# Fatty acid synthetase (FASN), Oryctolagus cuniculus [T2FI70]

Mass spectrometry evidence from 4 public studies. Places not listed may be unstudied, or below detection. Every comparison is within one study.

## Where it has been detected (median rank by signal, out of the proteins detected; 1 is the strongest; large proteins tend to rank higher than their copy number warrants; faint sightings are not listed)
• liver | no. 370 of 800 (2 studies, 330 to 410)

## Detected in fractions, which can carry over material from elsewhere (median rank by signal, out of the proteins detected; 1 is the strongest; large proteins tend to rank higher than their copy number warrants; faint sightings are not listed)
• sperm, membranes | no. 120 of 680 (1 study)
• brain, extracellular vesicles | no. 340 of 1600 (1 study)